## Lemd3 (Inner nuclear membrane protein Man1) in Rattus norvegicus

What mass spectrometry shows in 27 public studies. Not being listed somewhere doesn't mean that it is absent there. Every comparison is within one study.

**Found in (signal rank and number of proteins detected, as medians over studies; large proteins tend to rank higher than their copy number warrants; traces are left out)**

  R28 cells  no. 860 of 4200 (1 study)
  cultured neuronal cells  no. 2200 of 6300 (1 study)
  RCS cells  no. 1900 of 3400 (1 study)
  INS-1E cells  no. 3500 of 10000 (1 study)
  bone marrow mesenchymal stromal cells  no. 3000 of 7300 (1 study)
  spinal cord  no. 3000 of 7100 (1 study)
  lung  no. 3300 of 7600 (2 studies, 3300 to 3400)
  glomerulus  no. 3100 of 6200 (1 study)
  frontal cortex  no. 3400 of 6700 (1 study)
  kidney  no. 3600 of 7300 (3 studies, 3000 to 5200)
  medial prefrontal cortex  no. 2800 of 4500 (1 study)
  cortical neurons  no. 2900 of 4700 (1 study)
  atrial cardiomyocytes  no. 2900 of 4400 (1 study)
  neurointermediate lobe of pituitary  no. 3700 of 7300 (2 studies, 3300 to 4200)
  INS-1 cells  no. 3200 of 5000 (1 study)
  NR8383 cells  no. 3600 of 6000 (1 study)
  cardiomyocytes  no. 3600 of 5500 (1 study)
  primitive heart tube  no. 4200 of 7100 (1 study)
  testis  no. 3800 of 5600 (1 study)
  heart  no. 4300 of 6700 (1 study)
  heart primordium  no. 4500 of 7200 (1 study)
  hippocampus  no. 5500 of 8500 (2 studies, 5400 to 5500)

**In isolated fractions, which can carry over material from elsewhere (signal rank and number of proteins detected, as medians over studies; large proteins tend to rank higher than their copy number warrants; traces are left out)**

  L6 myoblasts, membranes  no. 790 of 6200 (1 study)
  INS-1E cells, nucleus  no. 1500 of 9300 (1 study)
  INS-1E cells, membranes  no. 1900 of 9300 (1 study)

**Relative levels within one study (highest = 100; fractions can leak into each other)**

  fractions of INS-1E cells: nucleus 100, membranes 50, whole 23, cytoplasm 2

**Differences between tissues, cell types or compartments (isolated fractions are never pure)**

  femoral bone tissue of rats; defect callus with scaffold vs contralateral bone, diabetic rats, 21 days: 1.6-fold lower (n=4)
  Rattus norvegicus INS-1E cells; cytoplasm vs total lysate: 14-fold lower (n=3)
  Rattus norvegicus INS-1E cells; membrane fraction vs total lysate: 1.7-fold higher (n=3)
  Rattus norvegicus INS-1E cells; nucleus vs total lysate: 4.1-fold higher (n=3)
  Rattus norvegicus; tubules vs glomeruli, after ex vivo perifusion: 3.6-fold lower (n=3)

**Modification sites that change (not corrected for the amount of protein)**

  S140 phosphorylation (F1LWZ8): differentiated rat L6 myotubes; hyperosmotic stress vs untreated: 4.3-fold higher (n=3)
  S141 phosphorylation (F1LWZ8): differentiated rat L6 myotubes; hyperosmotic stress vs untreated: 3.5-fold higher (n=3)
  S144 phosphorylation (F1LWZ8): differentiated rat L6 myotubes; hyperosmotic stress vs untreated: 2.3-fold higher (n=3)